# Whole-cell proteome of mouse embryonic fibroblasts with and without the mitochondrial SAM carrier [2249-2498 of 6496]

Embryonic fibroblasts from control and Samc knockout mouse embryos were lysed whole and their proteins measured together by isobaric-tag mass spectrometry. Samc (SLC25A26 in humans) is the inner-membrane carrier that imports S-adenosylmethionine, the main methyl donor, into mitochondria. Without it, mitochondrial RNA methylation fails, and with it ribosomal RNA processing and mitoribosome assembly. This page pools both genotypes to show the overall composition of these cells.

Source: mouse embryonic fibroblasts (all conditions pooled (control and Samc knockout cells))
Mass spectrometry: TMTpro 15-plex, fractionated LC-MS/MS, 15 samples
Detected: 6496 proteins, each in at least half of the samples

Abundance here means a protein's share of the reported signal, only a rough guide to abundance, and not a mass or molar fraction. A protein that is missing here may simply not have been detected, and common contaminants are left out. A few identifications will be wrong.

| rank | gene | share (ppm) |
| --- | --- | --- |
| 2249 | Rabgef1 | 120 |
| 2250 | Crtap | 120 |
| 2251 | Smarcd2 | 120 |
| 2252 | Rps25 | 120 |
| 2253 | Cdc27 | 120 |
| 2254 | Shc1 | 120 |
| 2255 | Rcor1 | 120 |
| 2256 | Ccdc6 | 120 |
| 2257 | Rps6ka1 | 120 |
| 2258 | Uqcrfs1 | 120 |
| 2259 | Camsap1 | 120 |
| 2260 | Dctn4 | 120 |
| 2261 | Cdk2 | 120 |
| 2262 | Glrx5 | 120 |
| 2263 | Urod | 120 |
| 2264 | Nup35 | 120 |
| 2265 | Atg7 | 120 |
| 2266 | Cdk9 | 120 |
| 2267 | Limd1 | 120 |
| 2268 | Rfc5 | 120 |
| 2269 | Ep300 | 120 |
| 2270 | Ddx54 | 120 |
| 2271 | Isy1 | 120 |
| 2272 | Mapk14 | 120 |
| 2273 | Gtse1 | 120 |
| 2274 | Ncln | 120 |
| 2275 | Jund | 120 |
| 2276 | Gclc | 120 |
| 2277 | Ndufa8 | 120 |
| 2278 | Dpf2 | 120 |
| 2279 | Trim25 | 120 |
| 2280 | Ap3m1 | 120 |
| 2281 | Eps8 | 120 |
| 2282 | Pcyox1 | 120 |
| 2283 | Haus6 | 120 |
| 2284 | Idh3g | 120 |
| 2285 | Plk1 | 120 |
| 2286 | Tbce | 120 |
| 2287 | Cert1 | 120 |
| 2288 | Smad2 | 120 |
| 2289 | Map2k1 | 120 |
| 2290 | Ddx31 | 120 |
| 2291 | Ppa2 | 120 |
| 2292 | Otud7b | 120 |
| 2293 | Dbr1 | 120 |
| 2294 | Snx27 | 120 |
| 2295 | Csnk1d | 120 |
| 2296 | Pigt | 120 |
| 2297 | Nudcd3 | 120 |
| 2298 | Pgrmc2 | 120 |
| 2299 | Znf830 | 120 |
| 2300 | Ogfod1 | 120 |
| 2301 | Atl2 | 120 |
| 2302 | Znfx1 | 120 |
| 2303 | Ltv1 | 120 |
| 2304 | Msi2 | 120 |
| 2305 | Arid5b | 120 |
| 2306 | Urb2 | 120 |
| 2307 | Pxn | 120 |
| 2308 | Prkab1 | 120 |
| 2309 | Lsm4 | 120 |
| 2310 | Fads1 | 120 |
| 2311 | Arhgap29 | 120 |
| 2312 | Ppig | 120 |
| 2313 | Pde12 | 120 |
| 2314 | Nudt21 | 120 |
| 2315 | Tcf25 | 120 |
| 2316 | Imp4 | 120 |
| 2317 | Arhgap35 | 120 |
| 2318 | Trmt10c | 120 |
| 2319 | Sdf4 | 120 |
| 2320 | Vps50 | 120 |
| 2321 | Clpb | 120 |
| 2322 | Sos1 | 120 |
| 2323 | Slc25a1 | 120 |
| 2324 | Vasp | 120 |
| 2325 | Exoc7 | 120 |
| 2326 | Map2k3 | 120 |
| 2327 | Appl1 | 120 |
| 2328 | Tbcc | 120 |
| 2329 | Gpatch8 | 120 |
| 2330 | Exoc1 | 120 |
| 2331 | H2-L | 120 |
| 2332 | Exoc8 | 120 |
| 2333 | Ppil2 | 110 |
| 2334 | Bcl9l | 110 |
| 2335 | Vta1 | 110 |
| 2336 | Pbdc1 | 110 |
| 2337 | Nid2 | 110 |
| 2338 | Wdr70 | 110 |
| 2339 | Tnrc6b | 110 |
| 2340 | Lancl2 | 110 |
| 2341 | H2-K1 | 110 |
| 2342 | Prkd2 | 110 |
| 2343 | Utp3 | 110 |
| 2344 | Emg1 | 110 |
| 2345 | Ist1 | 110 |
| 2346 | Fblim1 | 110 |
| 2347 | Ldlr | 110 |
| 2348 | Plcd1 | 110 |
| 2349 | Crot | 110 |
| 2350 | Exoc3 | 110 |
| 2351 | Rpap1 | 110 |
| 2352 | Itpa | 110 |
| 2353 | Pxdn | 110 |
| 2354 | Ppil4 | 110 |
| 2355 | Nsdhl | 110 |
| 2356 | Tnpo2 | 110 |
| 2357 | Zc3h4 | 110 |
| 2358 | Dglucy | 110 |
| 2359 | Hirip3 | 110 |
| 2360 | Psmb6 | 110 |
| 2361 | Selenof | 110 |
| 2362 | Virma | 110 |
| 2363 | Trip13 | 110 |
| 2364 | Nfic | 110 |
| 2365 | Nelfb | 110 |
| 2366 | Gripap1 | 110 |
| 2367 | Plbd2 | 110 |
| 2368 | Pon3 | 110 |
| 2369 | Vps28 | 110 |
| 2370 | Exoc5 | 110 |
| 2371 | Cbr2 | 110 |
| 2372 | Vps35l | 110 |
| 2373 | Mpdz | 110 |
| 2374 | Smtn | 110 |
| 2375 | Wdr6 | 110 |
| 2376 | Ddi2 | 110 |
| 2377 | Hibch | 110 |
| 2378 | Mphosph10 | 110 |
| 2379 | Sfr1 | 110 |
| 2380 | Sec62 | 110 |
| 2381 | Tuba8 | 110 |
| 2382 | Naxd | 110 |
| 2383 | Npc2 | 110 |
| 2384 | Dnm1 | 110 |
| 2385 | Spats2 | 110 |
| 2386 | Timm13 | 110 |
| 2387 | LRWD1 | 110 |
| 2388 | Alg2 | 110 |
| 2389 | Atp5mg | 110 |
| 2390 | Prmt7 | 110 |
| 2391 | Prim2 | 110 |
| 2392 | Add3 | 110 |
| 2393 | Slc4a7 | 110 |
| 2394 | Toe1 | 110 |
| 2395 | Stat6 | 110 |
| 2396 | Nenf | 110 |
| 2397 | Snrpf | 110 |
| 2398 | Ppp1r2 | 110 |
| 2399 | Ubl7 | 110 |
| 2400 | Hacd3 | 110 |
| 2401 | Pwp1 | 110 |
| 2402 | Nxn | 110 |
| 2403 | Morc2a | 110 |
| 2404 | Nrbp1 | 110 |
| 2405 | Prkcd | 110 |
| 2406 | Nudt9 | 110 |
| 2407 | Uchl1 | 110 |
| 2408 | Ptk2 | 110 |
| 2409 | Tbc1d8b | 110 |
| 2410 | Pawr | 110 |
| 2411 | Rhoa | 110 |
| 2412 | Sugp1 | 110 |
| 2413 | Ints7 | 110 |
| 2414 | Rpl38 | 110 |
| 2415 | Sqor | 110 |
| 2416 | Brk1 | 110 |
| 2417 | Aarsd1 | 110 |
| 2418 | Cisd2 | 110 |
| 2419 | Axl | 110 |
| 2420 | Ddx51 | 110 |
| 2421 | Ep400 | 110 |
| 2422 | Ptges2 | 110 |
| 2423 | Riox2 | 110 |
| 2424 | Exosc7 | 110 |
| 2425 | Ociad1 | 110 |
| 2426 | Adam10 | 110 |
| 2427 | Hm13 | 110 |
| 2428 | Rbms1 | 110 |
| 2429 | Pym1 | 110 |
| 2430 | Wasf2 | 110 |
| 2431 | Aip | 110 |
| 2432 | Abhd12 | 110 |
| 2433 | Lnpk | 110 |
| 2434 | Heatr5b | 110 |
| 2435 | Ate1 | 110 |
| 2436 | Gnb1 | 110 |
| 2437 | Rrp15 | 110 |
| 2438 | Agl | 110 |
| 2439 | Grk2 | 110 |
| 2440 | Tra2a | 110 |
| 2441 | Nop16 | 110 |
| 2442 | Llgl1 | 110 |
| 2443 | Ppih | 110 |
| 2444 | Ptcd3 | 110 |
| 2445 | Trip10 | 110 |
| 2446 | Cc2d1b | 110 |
| 2447 | Rbbp9 | 110 |
| 2448 | Gabpa | 110 |
| 2449 | Kif3b | 110 |
| 2450 | Osbpl11 | 110 |
| 2451 | Htt | 110 |
| 2452 | Mecr | 110 |
| 2453 | Agfg1 | 110 |
| 2454 | Pofut2 | 110 |
| 2455 | Thoc7 | 110 |
| 2456 | Cenpf | 110 |
| 2457 | Actr1b | 110 |
| 2458 | Arf5 | 110 |
| 2459 | Prps2 | 110 |
| 2460 | Nip7 | 110 |
| 2461 | Mettl13 | 110 |
| 2462 | Strn4 | 110 |
| 2463 | Cdk5 | 110 |
| 2464 | Ppif | 110 |
| 2465 | Gpt2 | 110 |
| 2466 | Sec24a | 110 |
| 2467 | Slc27a4 | 110 |
| 2468 | Reps1 | 110 |
| 2469 | Sel1l | 110 |
| 2470 | Pin1 | 110 |
| 2471 | Tulp3 | 110 |
| 2472 | Jup | 110 |
| 2473 | Taf6 | 110 |
| 2474 | Src | 110 |
| 2475 | Ckap2 | 110 |
| 2476 | Exoc6b | 110 |
| 2477 | Ergic3 | 110 |
| 2478 | Rnaseh2b | 110 |
| 2479 | Rhot1 | 110 |
| 2480 | Aspscr1 | 110 |
| 2481 | Ppp4c | 110 |
| 2482 | Vps52 | 110 |
| 2483 | Qdpr | 110 |
| 2484 | Arf4 | 110 |
| 2485 | Cops7a | 110 |
| 2486 | Ythdc2 | 110 |
| 2487 | Slain2 | 110 |
| 2488 | Tars2 | 110 |
| 2489 | Trappc11 | 110 |
| 2490 | Lztfl1 | 110 |
| 2491 | Naga | 110 |
| 2492 | Sorbs3 | 110 |
| 2493 | Hspb1 | 110 |
| 2494 | Samd4a | 110 |
| 2495 | Arl1 | 110 |
| 2496 | Polr1e | 110 |
| 2497 | Rab34 | 110 |
| 2498 | Mrps7 | 100 |